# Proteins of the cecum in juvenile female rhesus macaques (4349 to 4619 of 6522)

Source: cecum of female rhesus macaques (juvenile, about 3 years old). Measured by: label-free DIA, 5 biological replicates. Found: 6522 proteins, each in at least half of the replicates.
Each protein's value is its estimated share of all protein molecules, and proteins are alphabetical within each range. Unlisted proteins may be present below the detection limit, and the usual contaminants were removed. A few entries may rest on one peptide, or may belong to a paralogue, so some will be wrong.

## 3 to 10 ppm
A0A1C9J7S5 (Lymphocyte function-associated antigen 3); A0A1D5Q2H8; A0A1D5Q911; A0A1D5QB24; A0A1D5QD88; A0A1D5QDA6; A0A1D5QEC8; A0A1D5QGA7; A0A1D5QIY5; A0A1D5QKD5; A0A1D5QKS0; A0A1D5QMJ9; A0A1D5QUU4; A0A1D5QW18; A0A1D5QWL9; A0A1D5QY08; A0A1D5QZS0; A0A1D5QZV7; A0A1D5R039; A0A1D5R416; A0A1D5R721; A0A1D5R7C2; A0A1D5RB37.
A0A1D5RDG2; A0A1D5REJ0; A0A1D5RGH2; A0A1D5RH16; A0A1D5RJM4; ABCB8 (Mitochondrial potassium channel ATP-binding subunit) [F6W6S0]; ABCF3 (ATP-binding cassette sub-family F member 3) [A0A1D5REV5]; ABI3 (ABI gene family member 3) [F6PKZ0]; ACBD6 (Acyl-CoA-binding domain-containing protein 6) [A0A1D5QZY3]; ADSSL1 (Adenylosuccinate synthetase isozyme 1) [H9FPS2]; AFAP1L2 (Actin filament-associated protein 1-like 2) [A0A1D5RGB8]; AGPAT5 (1-acyl-sn-glycerol-3-phosphate acyltransferase epsilon) [F6ZYV3]; AIF1 (Allograft inflammatory factor 1) [G7MRI7]; ALDH1L2 (10-formyltetrahydrofolate dehydrogenase) [F6W9P8]; ANAPC4 (Anaphase-promoting complex subunit 4) [F7EU41]; AP3S1 (AP-3 complex subunit sigma-1) [F6QF98]; APPL2 (DCC-interacting protein 13-beta) [H9EUV7]; ARHGAP4 (Rho GTPase activating protein 4) [A0A1D5QKJ9]; ARHGEF17 (Rho guanine nucleotide exchange factor 17) [F7DFN9]; ARHGEF7 (Rho guanine nucleotide exchange factor 7) [F7HJW1]; ARMCX1 (Armadillo repeat containing X-linked 1) [F7HDD4]; ARPIN (Arpin) [A0A1D5RGH7]; ARSD (Arylsulfatase D) [H9H4P4].
ASCC1 (Activating signal cointegrator 1 complex subunit 1) [I0FS71]; ATG4B (Cysteine protease) [H9FN11]; ATP4A (Sodium/potassium-transporting ATPase subunit alpha) [A0A1D5QS90]; ATP6V0C (V-type proton ATPase proteolipid subunit) [F6QD23]; ATP9A (Phospholipid-transporting ATPase) [H9F9T8]; ATPAF2 (ATP synthase mitochondrial F1 complex assembly factor 2) [H9YWY9]; AXL (Tyrosine-protein kinase receptor UFO) [A0A1D5Q330]; BAZ1B (Tyrosine-protein kinase BAZ1B) [F7ETW7]; BCAS3 (BCAS3 microtubule associated cell migration factor) [A0A1D5Q5X2]; BCL10 (B-cell lymphoma/leukemia 10) [F6TY58]; BID (BH3-interacting domain death agonist) [A0A1D5QH89]; BIRC6 (Dual E2 ubiquitin-conjugating enzyme/E3 ubiquitin-protein ligase BIRC6) [F7HH34]; BOK (Bcl-2-related ovarian killer protein) [F6VX55]; BOLA2 (BolA-like protein 2) [H9F2J9]; BPI (Bactericidal permeability-increasing protein) [F6TIW3]; BTLA (B- and T-lymphocyte attenuator) [F7D7B9]; C1H1orf198 (Chromosome 1 C1orf198 homolog) [F6TLD1]; CALU (Calumenin) [F6ZZ73]; CCBL1 (Kynurenine--oxoglutarate transaminase 1) [H9F4I8]; CD93 (Complement component C1q receptor) [F7C9U4]; CDC23 (Cyclosome subunit 8) [A0A1D5Q362]; CDCP1 (CUB domain containing protein 1) [F6TPM5]; CDRT4 (Golgi apparatus membrane protein TVP23 homolog) [A0A1D5QSZ9].
CHCHD5 (Coiled-coil-helix-coiled-coil-helix domain containing 5) [H9G0N5]; CMKLR1 (Chemerin-like receptor 1) [A0A1D5QAH3]; CMTR1 (Cap-specific mRNA (nucleoside-2'-O-)-methyltransferase 1) [F6VQ68]; CNOT2 (CCR4-NOT transcription complex subunit 2) [A0A1D5Q7D4]; CNTN1 (Contactin-1) [F7H8M8]; COL5A1 (Collagen type V alpha 1 chain) [A0A1D5QCT7]; CPA6 (Carboxypeptidase A6) [F6VMP4]; CSTF1 (Cleavage stimulation factor subunit 1) [G7N4H3]; CUZD1 (CUB and zona pellucida like domains 1) [F7BP10]; CWC27 (Spliceosome-associated protein CWC27 homolog) [H9FNL7]; DIMT1 (rRNA adenine N(6)-methyltransferase) [F6X5A5]; DOCK8 (Dedicator of cytokinesis 8) [F7BKY8]; DTD2 (D-aminoacyl-tRNA deacylase 2) [F6VY10]; EFNB1 (Ephrin-B1) [F7H0J3]; EGK_00434 (Sodium/hydrogen exchanger) [G7MHX9]; EGK_01337 (Integrator complex subunit 3) [G7MDS3]; EGK_03017 (CRIB domain-containing protein) [G7N3S8]; EGK_03028 (MICAL-like protein 1) [G7N3T8]; EGK_05436 (Exocyst complex component) [G7NAB4]; EGK_07995 (Esterase OVCA2) [G7NHT3]; EGK_08447 (MitoNEET-related protein 2) [G7NH51]; EGK_09583 (Colon cancer-associated protein Mic1) [G7NKH1]; EGK_09827 (WD repeat-containing protein 18) [G7NL37].
EGK_09914 (Zonula occludens protein 3) [G7NLV1]; EGK_10683 (Hormone-sensitive lipase) [G7NLL9]; EGK_12556 (GP-PDE domain-containing protein) [F6XJZ4]; EGK_13448 (WD repeat domain phosphoinositide-interacting protein 2) [G7MNM9]; EGK_15149 (Probable arginine--tRNA ligase, mitochondrial) [G7MPW1]; EGK_15454 ([F-actin]-monooxygenase MICAL1) [G7MQX6]; EGK_15679 (Proton-coupled zinc antiporter SLC30A9, mitochondrial) [G7MST8]; EGK_17699 (FIST C-domain domain-containing protein) [G7MYD7]; EGK_19156 (Ribonucleases P/MRP protein subunit POP1) [G7MZU4]; EGK_19364 (Block of proliferation 1 protein) [G7N0B3]; EGK_19405 (Nucleolar GTP-binding protein 1) [G7N1H1]; EGK_20100 (Shootin-1) [G7N177]; EGK_20580 (Protein LAS1-like protein) [G7NRS1]; ELP4 (Elongator complex protein 4) [H9FSW8]; EMILIN2 (EMILIN-2) [F6UKQ5]; EPB41L4B (Erythrocyte membrane protein band 4.1 like 4B) [F6UVS2]; ERBIN (Erbin) [F7CEZ1]; ERN1 (Serine/threonine-protein kinase/endoribonuclease IRE1) [F6WBI3]; EXOC5 (Exocyst complex component 5) [A0A1D5RH76]; EXOSC10 (Exosome complex component 10) [F6S2L0]; EXOSC7 (Exosome component 7) [F6T0A2]; F6PIR9; F6S8C8.
F6SI61; F6UMF9; F6WCD0; F6WW12; F6YRM1; F6YYY3; F7A4L9; F7ALL1; F7BNM4; F7CVX8; F7DZP0; F7E1I7; F7EES6; F7EVE2; F7EYE7; F7F4P7; F7GAW2; F7GK25; F7GLH7; FAM107B (Family with sequence similarity 107 member B) [F7GYX7]; FAM82A2 (Regulator of microtubule dynamics protein 3) [H9ZAR0]; FCHO2 (F-BAR domain only protein 2) [F6Q426]; FKBP15 (peptidylprolyl isomerase) [F7HLN9].
FRYL (FRY like transcription coactivator) [A0A1D5QJF0]; G3BP2 (Ras GTPase-activating protein-binding protein 2) [G7MT20]; GEMIN5 (Gem-associated protein 5) [F7HTP5]; GGA3 (Golgi associated, gamma adaptin ear containing, ARF binding protein 3) [A0A1D5R6S9]; GNG12 (Guanine nucleotide-binding protein subunit gamma) [I0FMD9]; GOLPH3L (Golgi phosphoprotein 3-like) [F7B4L7]; GPLD1 (Phosphatidylinositol-glycan-specific phospholipase D) [F7H5Q6]; GRAP2 (Adapter protein GRID) [F7AN37]; GTF2E2 (Transcription initiation factor IIE subunit beta) [F6YR60]; GUF1 (GTP binding elongation factor GUF1) [A0A1D5Q9V5]; GULP1 (PTB domain-containing engulfment adapter protein 1) [H9F1J4]; H6PD (Hexose-6-phosphate dehydrogenase/glucose 1-dehydrogenase) [A0A1D5QL44]; H9H4Y2 (Immunoglobulin heavy constant epsilon); HDHD5 (Haloacid dehalogenase-like hydrolase domain-containing 5) [F6S2T2]; HEATR1 (HEAT repeat-containing protein 1) [F6UEV5]; HEPH (ferroxidase) [F7H208]; HMCN2 (Hemicentin-2) [A0A1D5RK05]; HOOK1 (Hook microtubule tethering protein 1) [F7A7W9]; IGF2BP2 (Insulin-like growth factor 2 mRNA-binding protein 2) [F7F9A6]; IGFBP7 (Insulin-like growth factor-binding protein 7) [F6QI33]; INPP5A (inositol-polyphosphate 5-phosphatase) [H9FU21]; INTS1 (Integrator complex subunit 1) [F7E4F3]; ITGAE (Nuclear cap-binding protein subunit 3) [G7NHW2].
ITM2C (Integral membrane protein 2) [F7HLD2]; KCNAB2 (Voltage-gated potassium channel subunit beta-2) [F7GD90]; KIAA2013 (KIAA2013) [F7FF73]; KIF16B (Kinesin family member 16B) [F6YCK6]; KIF2A (Kinesin-like protein) [F6X5C6]; KLHL42 (Kelch-like protein 42) [F7DXU8]; LOC106993071 (Ig-like domain-containing protein) [F7G0V7]; LOC694538 (Guanylate binding protein 3) [F7A865]; LOC697670 (Endosome/lysosome-associated apoptosis and autophagy regulator 1) [F7GWW0]; LOC712324 (COMM domain containing 4) [A0A1D5QNJ5]; LOC722485 (Aldo-keto reductase family 1 member C8) [F7GQJ7]; LPCAT2 (Lysophosphatidylcholine acyltransferase 2) [A0A1D5Q5F4]; LRRFIP2 (Leucine-rich repeat flightless-interacting protein 2) [A0A1D5R5D4]; LYSMD2 (LysM and putative peptidoglycan-binding domain-containing protein 2) [H9FSH5]; MAB21L2 (Mab-21 like 2) [A0A1D5QJ29]; MARS2 (Methionine--tRNA ligase, mitochondrial) [F7HR31]; ME3 (Malic enzyme) [H9FP20]; MFHAS1 (Multifunctional ROCO family signaling regulator 1) [F6VEH3]; MICU2 (Mitochondrial calcium uptake 2) [A0A1D5R714]; MIPEP (Mitochondrial intermediate peptidase) [A0A1D5R1X3]; MISP (Mitotic spindle positioning) [F6WMF1]; MKI67 (Marker of proliferation Ki-67) [A0A1D5RER2]; MMAA (Metabolism of cobalamin associated A) [F7GUL5].
MMGT1 (Membrane magnesium transporter) [F7HN17]; MOCS2 (Molybdopterin synthase catalytic subunit) [F6W6P8]; MPP7 (MAGUK p55 subfamily member 7) [A0A1D5QS22]; MRPL14 (Large ribosomal subunit protein uL14m) [F7B3S2]; MRPS6 (Small ribosomal subunit protein bS6m) [H9FYL5]; MTMR9 (Myotubularin-related protein 9) [G7N0I0]; MTPAP (Mitochondrial poly(A) polymerase) [F6VV65]; MYO5A (Unconventional myosin-Va) [A0A1D5R2J0]; NCDN (Neurochondrin) [F7GQH7]; NELFA (Negative elongation factor A) [H9FZF2]; NFYB (Nuclear transcription factor Y subunit beta) [A0A1D5Q0C9]; NOTO (Notochord homeobox) [A0A1D5Q6A6]; NOX3 (NADPH oxidase 3) [F7DQ72]; NRIP2 (Nuclear receptor interacting protein 2) [A0A1D5RGW8]; NT5C3B (5'-nucleotidase) [H9EV66]; NUDT15 (Nucleotide triphosphate diphosphatase NUDT15) [H9EYN4]; OGFOD3 (2-oxoglutarate and iron-dependent oxygenase domain-containing protein 3) [F6QPC2]; OGFR (Opioid growth factor receptor) [F7BWY5]; OSBPL8 (Oxysterol-binding protein) [A0A1D5R0T7]; OXR1 (Oxidation resistance protein 1) [F7DKR5]; PACS1 (Phosphofurin acidic cluster sorting protein 1) [I0FT91]; PGGHG (Protein-glucosylgalactosylhydroxylysine glucosidase) [A0A1D5Q064]; PHF23 (PHD finger protein 23) [F7D0J7].
PI4KA (Phosphatidylinositol 4-kinase alpha) [F6XII4]; PIK3R1 (Phosphatidylinositol 3-kinase regulatory subunit alpha isoform 2) [F7BZK1]; PKLR (Pyruvate kinase) [F7FI39]; PLCG1 (1-phosphatidylinositol 4,5-bisphosphate phosphodiesterase gamma) [A0A1D5RKE8]; PLXDC2 (Plexin domain containing 2) [F6SH47]; POGLUT1 (Protein O-glucosyltransferase 1) [F7GYD9]; POGZ (Pogo transposable element with ZNF domain) [A0A1D5QVH4]; POLR1B (Tubulin--tyrosine ligase) [F7A8R9]; PPP6R3 (Protein phosphatase 6 regulatory subunit 3) [A0A1D5QT84]; PREB (Prolactin regulatory element-binding protein) [F6PQ58]; PRKAB2 (5'-AMP-activated protein kinase subunit beta-2) [A0A1D5QWE9]; PRKD2 (Serine/threonine-protein kinase) [F7ES71]; PRRC2C (Proline rich coiled-coil 2C) [F7GKV3]; PSME4 (Proteasome activator complex subunit 4) [A0A1D5RJ60]; PUM1 (Pumilio homolog 1) [F7GNR6]; PUS7 (Pseudouridylate synthase 7 homolog) [A0A1D5R820]; QRSL1 (Glutamyl-tRNA(Gln) amidotransferase subunit A, mitochondrial) [F7HTV5]; QTRT2 (Queuine tRNA-ribosyltransferase accessory subunit 2) [A0A1D5QKF6]; RABGAP1 (Rab GTPase-activating protein 1) [G7NFU3]; RAP2A (Ras-related protein Rap-2) [H9FBQ9]; RBM26 (RNA-binding protein 26) [A0A1D5QV86]; RBPJ (Recombining binding protein suppressor of hairless) [A0A1D5R3Z3]; RDH5 (Biogenesis of lysosome-related organelles complex 1 subunit 1) [A0A1D5RBW9].
REEP3 (Receptor expression-enhancing protein) [A0A1D5QMN3]; RFK (Riboflavin kinase) [H9FWQ6]; RILPL2 (RILP-like protein 2) [F7GKN7]; RNF181 (E3 ubiquitin-protein ligase RNF181) [F7DVR9]; RNF25 (Ring finger protein 25) [F7HD77]; RPTOR (Regulatory-associated protein of mTOR) [H9EN45]; SAAL1 (Protein SAAL1) [A0A1D5R2Z4]; SAP30BP (SAP30 binding protein) [F7DZ34]; SCARF2 (Kelch-like protein 22) [F7HGC9]; SCN9A (Sodium channel protein) [A0A1D5Q072]; SCRN2 (Secernin-2) [F6VNV1]; SEPSECS (O-phosphoseryl-tRNA(Sec) selenium transferase) [F7G5F9]; SERINC3 (Serine incorporator 3) [F6S622]; SI (Sucrase-isomaltase) [F7BNF1]; SLC1A5 (Amino acid transporter) [A0A1D5RHS0]; SMPD3 (Sphingomyelin phosphodiesterase 3) [F7D3F4]; SNX15 (Sorting nexin-15) [F7DG00]; SRR (Serine racemase) [F7DQ15]; SUPT6H (Transcription elongation factor SPT6) [G7NGK3]; SYMPK (Symplekin) [I0FJW9]; TAPBPL (Tapasin-related protein) [F7BYR4]; TBC1D15 (TBC1 domain family member 15) [A0A1D5QL52]; TBC1D22A (TBC1 domain family member 22A) [A0A1D5QKI7].
TEX10 (Testis-expressed protein 10) [A0A1D5R8M0]; THNSL2 (Threonine synthase-like 2) [I0FIT2]; THOC5 (THO complex subunit 5) [G7N3J4]; TMEM214 (Transmembrane protein 214 isoform 1) [H9F5B2]; TMEM63A (Transmembrane protein 63A) [A0A1D5QTM5]; TMEM65 (Transmembrane protein 65) [H9F877]; TOR1B (Torsin family 1 member B) [F7GVH5]; TRMT2A (tRNA (uracil-5-)-methyltransferase homolog A) [H9FSY6]; TRMU (Mitochondrial tRNA-specific 2-thiouridylase 1) [F6R1K4]; UBE3A (Ubiquitin-protein ligase E3A) [A0A1D5QFU7]; VAC14 (Protein VAC14 homolog) [F6RXT2]; VMP1 (Vacuole membrane protein 1) [H9G097]; WDR12 (Ribosome biogenesis protein WDR12) [G7N8P8]; WDR48 (WD repeat-containing protein 48) [F6TZN2]; XPO5 (Exportin-5) [F6WAH0]; XRN1 (5'-3' exoribonuclease 1) [F6WU61]; YPEL5 (Protein yippee-like) [F6Y2U2]; ZSCAN5A (Zinc finger and SCAN domain containing 5A) [F6RP49].